Title: Apis mellifera Ppib – Peptidyl-prolyl cis-trans isomerase [A0A7M6UEA8]

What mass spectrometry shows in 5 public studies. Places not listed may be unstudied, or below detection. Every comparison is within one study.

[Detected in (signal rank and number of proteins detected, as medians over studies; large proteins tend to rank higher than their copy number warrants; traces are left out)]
  venom	no. 16 of 75 (3 studies, 15 to 19)
  sperm	no. 140 of 3400 (1 study)
  whole body	no. 540 of 1700 (1 study)